== Sus scrofa XP_003129362.1, eukaryotic translation initiation factor 4E isoform X2 ==

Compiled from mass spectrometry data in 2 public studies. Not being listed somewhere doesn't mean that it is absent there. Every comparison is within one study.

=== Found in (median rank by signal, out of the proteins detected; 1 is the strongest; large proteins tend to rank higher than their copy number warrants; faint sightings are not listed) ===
  muscle satellite cells | #880 of 2700 (1 study)
  skeletal muscle (thigh) | #1000 of 1700 (1 study)
  skeletal muscle (upper arm) | #1000 of 1600 (1 study)
  skeletal muscle | #1300 of 2100 (1 study)